Title: Mouse LPS-matured bone marrow-derived dendritic cells: proteins bound by the VASP EVH1 domain, with and without the EVH1 competitor ProM

Mouse bone marrow cells were differentiated into dendritic cells with GM-CSF and then matured for a day with bacterial lipopolysaccharide (LPS). Maturation makes dendritic cells migratory so that they can carry antigen to lymph nodes. Lysates were incubated with a GST-tagged VASP EVH1 domain, with or without ProM, a small ligand that blocks the EVH1 groove and competes away partners that bind through proline-rich motifs.

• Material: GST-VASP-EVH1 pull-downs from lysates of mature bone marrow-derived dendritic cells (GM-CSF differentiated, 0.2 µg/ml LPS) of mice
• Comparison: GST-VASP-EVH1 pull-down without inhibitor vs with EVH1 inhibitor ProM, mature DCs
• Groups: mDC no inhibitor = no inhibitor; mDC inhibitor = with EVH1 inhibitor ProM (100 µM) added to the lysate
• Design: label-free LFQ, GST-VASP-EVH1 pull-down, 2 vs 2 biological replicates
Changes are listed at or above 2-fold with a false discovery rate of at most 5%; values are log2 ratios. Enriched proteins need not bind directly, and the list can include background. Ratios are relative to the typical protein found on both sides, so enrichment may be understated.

Of 70 proteins compared, 3 were enriched.

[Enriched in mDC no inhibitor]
• Diaph1 (Protein diaphanous homolog 1) [O08808] [+8.2]
• Nckap1l (Nck-associated protein 1-like) [Q8K1X4] [+6.7]
• Apbb1ip (Amyloid beta A4 precursor protein-binding family B member 1-interacting protein) [Q8R5A3] [+6.0]

Proteins lost on competition include the formin mDia1 (Diaph1), the WAVE regulatory complex subunit Hem1 (Nckap1l) and the adhesion adaptor RIAM (Apbb1ip). Together they link VASP to both linear (formin) and branched (Arp2/3 via WAVE) actin nucleation. Very large fold changes mainly reflect near-complete loss of binding once the competitor is present, not precise ratios.